## TG 20:5_38:3

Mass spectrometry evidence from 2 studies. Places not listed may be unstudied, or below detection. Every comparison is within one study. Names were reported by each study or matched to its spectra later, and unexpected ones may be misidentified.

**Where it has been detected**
* liver (Mus musculus)  1 study
* liver tumor (Mus musculus)  1 study

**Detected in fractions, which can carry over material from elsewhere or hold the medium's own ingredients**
* SH-SY5Y cells, endolysosomes (Homo sapiens)  1 study

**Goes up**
* liver of adult male C57BL/6N mice; high fat diet vs control diet, both PBS injected: 4.1x (n=4)